ARMC1, Armadillo repeat-containing protein 1, Chlorocebus sabaeus [A0A0D9RP64]

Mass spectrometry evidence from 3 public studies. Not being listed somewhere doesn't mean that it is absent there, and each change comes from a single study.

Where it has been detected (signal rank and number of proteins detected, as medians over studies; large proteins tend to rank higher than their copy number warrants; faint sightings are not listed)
- COS-7 cells | no. 2500 of 7900 (1 study)
- Vero E6 cells (Chlorocebus sabaeus with Severe acute respiratory syndrome coronavirus 2) | no. 2900 of 5300 (2 studies, 2400 to 3300)
- Vero E6 cells | no. 3400 of 6100 (1 study)